Xenopus tropicalis khsrp (KH-type splicing regulatory protein)

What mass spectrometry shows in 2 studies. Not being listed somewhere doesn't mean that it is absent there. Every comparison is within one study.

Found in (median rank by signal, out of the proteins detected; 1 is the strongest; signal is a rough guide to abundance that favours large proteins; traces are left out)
  toe tip with claw — #410 of 2100 (1 study)
  toe tip — #530 of 2300 (1 study)
  embryo — #500 of 1900 (1 study)
  back skin — #630 of 2100 (1 study)

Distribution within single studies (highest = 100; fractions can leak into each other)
  toe tip with claw 100, toe tip 60, back skin 48

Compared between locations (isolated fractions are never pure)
  clawed inner toe tips vs back skin [Xenopus tropicalis]: 1.9× higher (n=3)